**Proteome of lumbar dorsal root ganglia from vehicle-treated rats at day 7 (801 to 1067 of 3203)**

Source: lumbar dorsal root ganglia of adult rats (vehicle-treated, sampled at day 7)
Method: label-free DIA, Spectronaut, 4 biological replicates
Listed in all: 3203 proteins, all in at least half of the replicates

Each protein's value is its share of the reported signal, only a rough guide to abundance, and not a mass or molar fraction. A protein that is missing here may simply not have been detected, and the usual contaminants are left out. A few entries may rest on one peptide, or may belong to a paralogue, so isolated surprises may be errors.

801. Neuronal-specific septin-3 (Septin3) [Q9WU34] [230 ppm]
802. Proteasome (Prosome, macropain) 26S subunit, non-ATPase, 14 (Psmd14) [Q4V8E2] [230 ppm]
803. Cytochrome b-c1 complex subunit 8 (Uqcrq) [Q7TQ16] [230 ppm]
804. Protein SET (Set) [Q63945] [230 ppm]
805. Eukaryotic translation initiation factor 5A (Eif5a2) [G3V7J7] [230 ppm]
806. Kinesin-like protein KIF1A (Kif1a) [F1M4A4] [230 ppm]
807. Target of myb1-like 2 membrane-trafficking protein (Tom1l2) [A0A0G2K9L2] [230 ppm]
808. Coatomer subunit beta (Copb1) [P23514] [230 ppm]
809. Proteasome subunit alpha type-2 (Psma2) [P17220] [230 ppm]
810. Thioredoxin-like protein 1 (Txnl1) [Q920J4] [230 ppm]
811. Kinesin-1 heavy chain (Kif5b) [Q2PQA9] [230 ppm]
812. Fatty aldehyde dehydrogenase (Aldh3a2) [A0A0G2JY43] [230 ppm]
813. Major vault protein (Mvp) [Q62667] [230 ppm]
814. Serine protease inhibitor A3N (Serpina3n) [P09006] [220 ppm]
815. Biliverdin reductase B (Blvrb) [B5DF65] [220 ppm]
816. Glutathione S-transferase omega-1 (Gsto1) [Q9Z339] [220 ppm]
817. Retinol dehydrogenase 14 (Rdh14) [D3ZUY0] [220 ppm]
818. Erp44 [Q5VLR5] [220 ppm]
819. Alpha-aminoadipic semialdehyde dehydrogenase (Aldh7a1) [Q64057] [220 ppm]
820. 26S proteasome regulatory subunit 7 (Psmc2) [G3V7L6] [220 ppm]
821. Glucose-6-phosphate 1-dehydrogenase (G6pdx) [P05370] [220 ppm]
822. Ras-related protein Rab-14 (Rab14) [P61107] [220 ppm]
823. Elongin-B (Elob) [P62870] [220 ppm]
824. Calumenin (Calu) [Q3MID6] [220 ppm]
825. Glioblastoma amplified sequence (Nipsnap2) [Q5RK08] [220 ppm]
826. Actin-related protein 2/3 complex subunit 2 (Arpc2) [P85970] [220 ppm]
827. Protein Niban 1 (Niban1) [Q9ESN0] [220 ppm]
828. Vesicle-trafficking protein SEC22b (Sec22b) [Q4KM74] [220 ppm]
829. Histone H1.1 (H1-1) [D4A3K5] [220 ppm]
830. NADH dehydrogenase [ubiquinone] 1 alpha subcomplex subunit 10, mitochondrial (Ndufa10) [Q561S0] [220 ppm]
831. Plasma membrane calcium-transporting ATPase 1 (Atp2b1) [P11505] [220 ppm]
832. Phytanoyl-CoA hydroxylase-interacting protein-like (Phyhipl) [Q6AYN4] [220 ppm]
833. NAD(+) hydrolase SARM1 (Sarm1) [D3ZUM2] [220 ppm]
834. ATP-dependent RNA helicase DDX1 (Ddx1) [Q641Y8] [220 ppm]
835. N-myc downstream regulated gene 2, isoform CRA_b (Ndrg2) [A0A0G2JSU4] [220 ppm]
836. Glutamine synthetase (Glul) [P09606] [220 ppm]
837. Nodal modulator 1 (Nomo1) [D3ZSA9] [220 ppm]
838. Sushi domain-containing 2 (Susd2) [A0A0G2K0Q8] [220 ppm]
839. Adenosine 5'-monophosphoramidase HINT1 (Hint1) [P62959] [220 ppm]
840. Leucine-rich PPR motif-containing protein, mitochondrial (Lrpprc) [F1LM33] [220 ppm]
841. 14-3-3 protein beta/alpha (Ywhab) [P35213] [220 ppm]
842. EH domain-binding protein 1 (Ehbp1) [F1LVX2] [210 ppm]
843. Glycogenin-1 (Gyg1) [O08730] [210 ppm]
844. Visinin-like protein 1 (Vsnl1) [P62762] [210 ppm]
845. Eukaryotic translation initiation factor 5A-1 (Eif5a) [Q3T1J1] [210 ppm]
846. Prenylcysteine oxidase 1 (Pcyox1) [Q99ML5] [210 ppm]
847. Transmembrane protein 65 (Tmem65) [F1LQZ0] [210 ppm]
848. Caprin-1 (Caprin1) [Q5M9G3] [210 ppm]
849. Mitochondrial proton/calcium exchanger protein (Letm1) [Q5XIN6] [210 ppm]
850. Alpha-parvin (Parva) [Q9HB97] [210 ppm]
851. 26S proteasome regulatory subunit 4 (Psmc1) [P62193] [210 ppm]
852. Rho-related GTP-binding protein RhoB (Rhob) [P62747] [210 ppm]
853. MAP/microtubule affinity-regulating kinase 3 (Mark3) [Q8VHF0] [210 ppm]
854. RCG31562, isoform CRA_c (Tardbp) [I6L9G6] [210 ppm]
855. Na(+)/H(+) exchange regulatory cofactor NHE-RF1 (Nherf1) [Q9JJ19] [210 ppm]
856. Hydroxyacyl-coenzyme A dehydrogenase, mitochondrial (Hadh) [Q9WVK7] [210 ppm]
857. Choline transporter-like protein 2 (Slc44a2) [B4F795] [210 ppm]
858. Dynein light chain roadblock-type 1 (Dynlrb1) [P62628] [210 ppm]
859. Dynamin-2 (Dnm2) [P39052] [210 ppm]
860. T-kininogen 2 (P08932) [210 ppm]
861. Inter-alpha-trypsin inhibitor heavy chain 4 (Itih4) [D3ZFC6] [210 ppm]
862. Inositol 1,4,5-trisphosphate-gated calcium channel ITPR3 (Itpr3) [Q63269] [210 ppm]
863. Transgelin (Tagln) [P31232] [210 ppm]
864. Lactoylglutathione lyase (Glo1) [Q6P7Q4] [210 ppm]
865. Vacuolar protein sorting-associated protein 29 (Vps29) [B2RZ78] [210 ppm]
866. Transgelin-3 (Tagln3) [P37805] [210 ppm]
867. Terpene cyclase/mutase family member (Lss) [A0A0G2JVC8] [210 ppm]
868. Cytochrome c oxidase subunit 2 (Mt-co2) [P00406] [210 ppm]
869. Alcohol dehydrogenase class-3 (Adh5) [P12711] [210 ppm]
870. FMR1 autosomal homolog 2 (Fxr2) [B1H2A6] [210 ppm]
871. Protein kinase C alpha type (Prkca) [P05696] [210 ppm]
872. AP-2 complex subunit sigma (Ap2s1) [P62744] [210 ppm]
873. Leukocyte surface antigen CD47 (Cd47) [P97829] [210 ppm]
874. Collagen alpha-2(I) chain (Col1a2) [P02466] [210 ppm]
875. Beta-soluble NSF attachment protein (Napb) [P85969] [210 ppm]
876. Ras-related protein Rab-18 (Rab18) [Q5EB77] [210 ppm]
877. CArG-binding factor A (Hnrnpab) [Q9QX80] [210 ppm]
878. DNA damage-binding protein 1 (Ddb1) [G3V8T4] [210 ppm]
879. Coatomer subunit delta (Arcn1) [Q66H80] [210 ppm]
880. Prostaglandin-H2 D-isomerase (Ptgds) [P22057] [210 ppm]
881. Novel acetylcholine receptor chaperone (Tmem35a) [Q6JAM9] [210 ppm]
882. COP9 signalosome complex subunit 4 (Cops4) [Q68FS2] [210 ppm]
883. NADH dehydrogenase (Ubiquinone) Fe-S protein 5 (Ndufs5) [B5DEL8] [210 ppm]
884. Annexin (Anxa7) [Q6IRJ7] [210 ppm]
885. Large ribosomal subunit protein eL33 (Rpl35a) [P04646] [210 ppm]
886. AP-2 complex subunit alpha (Ap2a1) [D3ZUY8] [200 ppm]
887. Filamin-C (Flnc) [D3ZHA0] [200 ppm]
888. Mitochondrial import receptor subunit TOM70 (Tomm70) [Q75Q39] [200 ppm]
889. T-kininogen 1 (Map1) [P01048] [200 ppm]
890. 26S proteasome regulatory subunit 8 (Psmc5) [P62198] [200 ppm]
891. Large ribosomal subunit protein eL43 (Rpl37a) [P61515] [200 ppm]
892. Mannosyl-oligosaccharide glucosidase (Mogs) [O88941] [200 ppm]
893. Glutaminase kidney isoform, mitochondrial (Gls) [P13264] [200 ppm]
894. Solute carrier family 2, facilitated glucose transporter member 1 (Slc2a1) [P11167] [200 ppm]
895. Glutathione S-transferase Mu 7 (Gstm7) [P08009] [200 ppm]
896. DEAD (Asp-Glu-Ala-Asp) box polypeptide 5 (Ddx5) [Q6AYI1] [200 ppm]
897. Amylo-1, 6-glucosidase, 4-alpha-glucanotransferase (Glycogen debranching enzyme, glycogen storage disease type III) (Predicted), isoform CRA_a (Agl) [D4AEH9] [200 ppm]
898. RCG53953, isoform CRA_a (LOC103690005) [Q1RP74] [200 ppm]
899. Delta(3,5)-Delta(2,4)-dienoyl-CoA isomerase, mitochondrial (Ech1) [Q62651] [200 ppm]
900. Collagen type IV alpha 2 chain (Col4a2) [F1M6Q3] [200 ppm]
901. Sqrdl protein (Sqor) [B0BMT9] [200 ppm]
902. Cytochrome b-c1 complex subunit Rieske, mitochondrial (Uqcrfs1) [P20788] [200 ppm]
903. Guanine nucleotide-binding protein subunit alpha-11 (Gna11) [Q9JID2] [200 ppm]
904. Acylamino-acid-releasing enzyme (Apeh) [P13676] [200 ppm]
905. Tenascin C (Tnc) [A0A0G2K1L0] [200 ppm]
906. Eukaryotic translation initiation factor 4H (Eif4h) [Q5XI72] [200 ppm]
907. PRA1 family protein (Praf2) [A0A0G2JTX2] [200 ppm]
908. Proteasome subunit alpha type-3 (Psma3) [P18422] [200 ppm]
909. Ectonucleoside triphosphate diphosphohydrolase 2 (Entpd2) [O35795] [200 ppm]
910. Fibulin-5 (Fbln5) [Q9WVH8] [200 ppm]
911. Protein THEM6 (Them6) [Q5XIE1] [200 ppm]
912. von Willebrand factor A domain-containing protein 5A (Vwa5a) [Q75WE7] [200 ppm]
913. Coatomer protein complex, subunit zeta 1 (Copz1) [D4A8T3] [200 ppm]
914. GTPase NRas (Nras) [Q04970] [200 ppm]
915. Medium-chain specific acyl-CoA dehydrogenase, mitochondrial (Acadm) [P08503] [200 ppm]
916. Erlin-2 (Erlin2) [B5DEH2] [200 ppm]
917. Dermatopontin (Dpt) [B2RZ77] [200 ppm]
918. Proteasome subunit beta type-7 (Psmb7) [Q9JHW0] [200 ppm]
919. Isocitrate dehydrogenase [NADP], mitochondrial (Idh2) [P56574] [200 ppm]
920. NADH dehydrogenase [ubiquinone] iron-sulfur protein 2, mitochondrial (Ndufs2) [Q641Y2] [200 ppm]
921. Cytoplasmic dynein 1 light intermediate chain 1 (Dync1li1) [Q9QXU8] [200 ppm]
922. Syntaxin-12 (Stx12) [G3V7P1] [200 ppm]
923. Proteasome inhibitor PI31 subunit (Psmf1) [Q5XIU5] [200 ppm]
924. Enolase-phosphatase E1 (Enoph1) [Q5PPH0] [200 ppm]
925. V-type proton ATPase subunit G (Atp6v1g1) [B2GUV5] [200 ppm]
926. Src substrate cortactin (Cttn) [Q66HL2] [200 ppm]
927. Peptidyl-prolyl cis-trans isomerase FKBP8 (Fkbp8) [Q3B7U9] [190 ppm]
928. Histone H2B (Hist3h2ba) [D3ZNZ9] [190 ppm]
929. Dihydropyrimidinase-related protein 4 (Dpysl4) [Q62951] [190 ppm]
930. Eukaryotic translation initiation factor 2 subunit 3, X-linked (Eif2s3) [P81795] [190 ppm]
931. Small VCP/p97-interacting protein (Svip) [P0C0A9] [190 ppm]
932. Ubiquitin-conjugating enzyme E2O (Ube2o) [F1M403] [190 ppm]
933. Stathmin-2 (Stmn2) [P21818] [190 ppm]
934. Ras homolog family member C (Rhoc) [A0A0G2K6E0] [190 ppm]
935. ERO1-like protein alpha (Ero1a) [Q8R4A1] [190 ppm]
936. SPARC (Sparc) [P16975] [190 ppm]
937. WW domain binding protein 2, isoform CRA_b (Wbp2) [G3V721] [190 ppm]
938. RCG52996, isoform CRA_a (Tfg) [Q6AYR1] [190 ppm]
939. Sterol-4-alpha-carboxylate 3-dehydrogenase, decarboxylating (Nsdhl) [Q5PPL3] [190 ppm]
940. Synaptojanin-1 (Synj1) [Q62910] [190 ppm]
941. 7-dehydrocholesterol reductase (Dhcr7) [Q9Z2Z8] [190 ppm]
942. NADH dehydrogenase [ubiquinone] 1 alpha subcomplex subunit 9, mitochondrial (Ndufa9) [Q5BK63] [190 ppm]
943. PDZ domain containing 8 (Predicted) (Pdzd8) [D3ZXY2] [190 ppm]
944. Delta-1-pyrroline-5-carboxylate dehydrogenase, mitochondrial (Aldh4a1) [A0A0G2JVM0] [190 ppm]
945. Guanine nucleotide binding protein, alpha q polypeptide, isoform CRA_a (Gnaq) [D4AE68] [190 ppm]
946. PHD finger protein 24 (Phf24) [D3ZB78] [190 ppm]
947. 26S proteasome non-ATPase regulatory subunit 11 (Psmd11) [F1LMZ8] [190 ppm]
948. Kinesin family member 21A (Kif21a) [D3ZCG2] [190 ppm]
949. Pro-cathepsin H (Ctsh) [P00786] [190 ppm]
950. Hsp90 co-chaperone Cdc37 (Cdc37) [Q63692] [190 ppm]
951. Ras-related protein Rab-4B (Rab4b) [P51146] [190 ppm]
952. Phospholipid phosphatase 3 (Plpp3) [P97544] [190 ppm]
953. Adenine phosphoribosyltransferase (Aprt) [P36972] [190 ppm]
954. Dual specificity mitogen-activated protein kinase kinase 1 (Map2k1) [Q01986] [190 ppm]
955. Tubulin-specific chaperone E (Tbce) [Q5FVQ9] [190 ppm]
956. Inositol polyphosphate-5-phosphatase A (Inpp5a) [D3ZZX1] [190 ppm]
957. Nucleosome assembly protein 1-like 4 (Nap1l4) [Q5U2Z3] [190 ppm]
958. Beta-2-microglobulin (B2m) [P07151] [190 ppm]
959. 28 kDa heat- and acid-stable phosphoprotein (Pdap1) [Q62785] [190 ppm]
960. Glutamate--cysteine ligase regulatory subunit (Gclm) [P48508] [190 ppm]
961. Complement component 1 Q subcomponent-binding protein, mitochondrial (C1qbp) [O35796] [190 ppm]
962. Myristoylated alanine-rich C-kinase substrate (Marcks) [P30009] [190 ppm]
963. B-cell receptor-associated protein 31 (Bcap31) [Q6AY58] [190 ppm]
964. Transmembrane 9 superfamily member 4 (Tm9sf4) [Q4KLL4] [190 ppm]
965. Calponin-1 (Cnn1) [Q08290] [190 ppm]
966. MAP7 domain-containing protein 2 (Map7d2) [D4A4L4] [190 ppm]
967. Glutaredoxin-3 (Glrx3) [Q9JLZ1] [190 ppm]
968. Eukaryotic translation initiation factor 3 subunit B (Eif3b) [Q4G061] [190 ppm]
969. Sorting nexin 2 (Snx2) [B2RYP4] [190 ppm]
970. Eukaryotic translation initiation factor 3 subunit J (Eif3j) [A0JPM9] [190 ppm]
971. UV excision repair protein RAD23 homolog B (Rad23b) [Q4KMA2] [190 ppm]
972. Prosaposin (Psap) [P10960] [180 ppm]
973. Slc30a9 [D3ZWW5] [180 ppm]
974. Complement component receptor 1-like protein (Cr1l) [Q63135] [180 ppm]
975. Scaffold protein ILK (Ilk) [Q99J82] [180 ppm]
976. Heterogeneous nuclear ribonucleoprotein H2 (Hnrnph2) [Q6AY09] [180 ppm]
977. N-alpha-acetyltransferase 11 (Naa11) [Q4V8K3] [180 ppm]
978. Transcription intermediary factor 1-beta (Trim28) [O08629] [180 ppm]
979. DEAH (Asp-Glu-Ala-His) box polypeptide 9 (Predicted) (Dhx9) [D4A9D6] [180 ppm]
980. A-kinase anchor protein 12 (Akap12) [Q5QD51] [180 ppm]
981. Sorting and assembly machinery component 50 homolog (Samm50) [Q6AXV4] [180 ppm]
982. Ubiquitin-fold modifier-conjugating enzyme 1 (Ufc1) [Q6BBI8] [180 ppm]
983. Dual specificity protein phosphatase 15 (Dusp15) [B4F7B7] [180 ppm]
984. Glutathione peroxidase 1 (Gpx1) [P04041] [180 ppm]
985. Ubiquinol-cytochrome c reductase, complex III subunit X (Uqcr10) [A0A0G2K8Q8] [180 ppm]
986. Spectrin beta chain (Sptb) [A0A140UHX6] [180 ppm]
987. 3-hydroxyisobutyrate dehydrogenase, mitochondrial (Hibadh) [P29266] [180 ppm]
988. Cytoplasmic dynein 1 intermediate chain 2 (Dync1i2) [Q6AZ35] [180 ppm]
989. Actin, alpha skeletal muscle (Acta1) [P68136] [180 ppm]
990. X-prolyl aminopeptidase (Aminopeptidase P) 1, soluble, isoform CRA_a (Xpnpep1) [A0A0G2JV31] [180 ppm]
991. Nucleobindin-1 (Nucb1) [Q63083] [180 ppm]
992. Long-chain fatty acid transport protein 1 (Slc27a1) [Q6GMM8] [180 ppm]
993. Mitochondrial carrier 2 (Mtch2) [A0A0G2K459] [180 ppm]
994. Acid ceramidase (Asah1) [Q6P7S1] [180 ppm]
995. MICOS complex subunit (Chchd3) [D3ZUX5] [180 ppm]
996. Serine/threonine-protein phosphatase 2A activator (Ptpa) [B2RYQ2] [180 ppm]
997. Neutral amino acid transporter ASCT1 (Slc1a4) [Q76GL9] [180 ppm]
998. Transmembrane emp24 domain-containing protein 5 (Tmed5) [Q6AXN3] [180 ppm]
999. Protein-arginine deiminase type-2 (Padi2) [P20717] [180 ppm]
1000. Protein ERGIC-53 (Lman1) [Q62902] [180 ppm]
1001. RNA-binding protein EWS-like (LOC100912481) [A0A0G2K850] [180 ppm]
1002. Amine oxidase (A0A0G2JWZ2) [180 ppm]
1003. 26S proteasome non-ATPase regulatory subunit 1 (Psmd1) [G3V8B6] [180 ppm]
1004. N(4)-(Beta-N-acetylglucosaminyl)-L-asparaginase (Aga) [P30919] [180 ppm]
1005. E3 ubiquitin-protein ligase (Nedd4) [A0A0G2K0B4] [180 ppm]
1006. Thioredoxin-related transmembrane protein 2 (Tmx2) [Q5XIK2] [180 ppm]
1007. Rap1 GTPase-activating protein (Rap1gap) [F1LV89] [180 ppm]
1008. Sorting nexin-3 (Snx3) [Q5U211] [180 ppm]
1009. Nuclear transport factor 2 (Nutf2) [P61972] [180 ppm]
1010. Reticulon-1 (Rtn1) [Q64548] [180 ppm]
1011. ER membrane protein complex subunit 2 (Emc2) [B0BNG0] [180 ppm]
1012. MICOS complex subunit (Apool) [Q5U1W6] [180 ppm]
1013. SEC24 homolog B, COPII coat complex component (Sec24b) [D3ZW15] [180 ppm]
1014. DnaJ homolog subfamily B member 11 (Dnajb11) [Q6TUG0] [180 ppm]
1015. Tropomodulin-2 (Tmod2) [P70566] [180 ppm]
1016. Translationally-controlled tumor protein (Tpt1) [P63029] [180 ppm]
1017. Fermitin family member 2 (Fermt2) [A0A0G2JWC7] [180 ppm]
1018. 3-ketoacyl-CoA thiolase A, peroxisomal (Acaa1a) [P21775] [180 ppm]
1019. Spectrin, alpha, erythrocytic 1 (Spta1) [D4A678] [170 ppm]
1020. Phosphoenolpyruvate carboxykinase 2 (mitochondrial) (Pck2) [F1LQJ7] [170 ppm]
1021. NADH dehydrogenase (Ubiquinone) Fe-S protein 8 (Predicted), isoform CRA_a (Ndufs8) [B0BNE6] [170 ppm]
1022. Cadherin 5 (Cdh5) [F1M7E5] [170 ppm]
1023. Large ribosomal subunit protein uL11m (Mrpl11) [Q5XIE3] [170 ppm]
1024. Leukocyte elastase inhibitor A (Serpinb1a) [Q4G075] [170 ppm]
1025. Tripeptidyl-peptidase 1 (Tpp1) [Q9EQV6] [170 ppm]
1026. Isovaleryl-CoA dehydrogenase, mitochondrial (Ivd) [P12007] [170 ppm]
1027. Collagen type IV alpha 1 chain (Col4a1) [F1MA59] [170 ppm]
1028. ATPase Get3 (Get3) [G3V9T7] [170 ppm]
1029. Acidic leucine-rich nuclear phosphoprotein 32 family member A (Anp32a) [P49911] [170 ppm]
1030. Heterochromatin protein 1-binding protein 3 (Hp1bp3) [Q6P747] [170 ppm]
1031. 26S proteasome non-ATPase regulatory subunit 13 (Psmd13) [B0BN93] [170 ppm]
1032. Integral membrane protein 2B (Itm2b) [Q5XIE8] [170 ppm]
1033. Paralemmin-1 (Palm) [Q920Q0] [170 ppm]
1034. Methanethiol oxidase (Selenbp1) [Q8VIF7] [170 ppm]
1035. Eukaryotic translation initiation factor 3 subunit F (Eif3f) [D4AC36] [170 ppm]
1036. Flotillin-2 (Flot2) [Q9Z2S9] [170 ppm]
1037. High mobility group protein B2 (Hmgb2) [P52925] [170 ppm]
1038. C-1-tetrahydrofolate synthase, cytoplasmic (Mthfd1) [G3V6S5] [170 ppm]
1039. ADP-ribosylation factor-like GTPase 8A (Arl8a) [D3ZPP2] [170 ppm]
1040. Dystrophin-related protein 2 (Drp2) [Q9EPA0] [170 ppm]
1041. Pcyox1l protein (Pcyox1l) [B5DEI0] [170 ppm]
1042. Glutathione S-transferase theta-2 (Gstt2) [P30713] [170 ppm]
1043. ARP1 actin-related protein 1 homolog B (Yeast) (Actr1b) [B2RYJ7] [170 ppm]
1044. Adaptin ear-binding coat-associated protein 1 (Necap1) [P69682] [170 ppm]
1045. Heat shock 70 kDa protein 4L (Hspa4l) [F7F2F3] [170 ppm]
1046. Chloride intracellular channel protein 1 (Clic1) [Q6MG61] [170 ppm]
1047. Succinyl-CoA:3-ketoacid coenzyme A transferase 1, mitochondrial (Oxct1) [B2GV06] [170 ppm]
1048. Large neutral amino acids transporter small subunit 1 (Slc7a5) [Q63016] [170 ppm]
1049. Chloride intracellular channel protein (Clic4) [G3V8C4] [170 ppm]
1050. Eukaryotic translation initiation factor 4B (Eif4b) [Q5RKG9] [170 ppm]
1051. 26S proteasome regulatory subunit 6A (Psmc3) [Q63569] [170 ppm]
1052. Afamin (Afm) [P36953] [170 ppm]
1053. Cystatin-B (Cstb) [P01041] [170 ppm]
1054. Ig gamma-2C chain C region (P20762) [170 ppm]
1055. Endoribonuclease LACTB2 (Lactb2) [Q561R9] [170 ppm]
1056. Crk-like protein (Crkl) [Q5U2U2] [170 ppm]
1057. Ciliary neurotrophic factor (Cntf) [P20294] [170 ppm]
1058. Protein phosphatase 1 regulatory subunit 7 (Ppp1r7) [Q5HZV9] [170 ppm]
1059. Transgelin-2 (Tagln2) [Q5XFX0] [170 ppm]
1060. G3BP stress granule assembly factor 2 (G3bp2) [Q6AY21] [170 ppm]
1061. Phosphatidylinositol-3-phosphatase SAC1 (Sacm1l) [Q9ES21] [170 ppm]
1062. Peroxiredoxin-4 (Prdx4) [Q9Z0V5] [170 ppm]
1063. Heat shock 70 kDa protein 1A (Hspa1a/Hspa1b) [P0DMW0] [170 ppm]
1064. Protein LYRIC (Mtdh) [Q9Z1W6] [170 ppm]
1065. Chondroitin sulfate proteoglycan 4 (Cspg4) [Q00657] [170 ppm]
1066. Glycerol-3-phosphate dehydrogenase (Gpd1l) [D3ZAP9] [170 ppm]
1067. GM2 ganglioside activator (Gm2a) [Q6IN37] [170 ppm]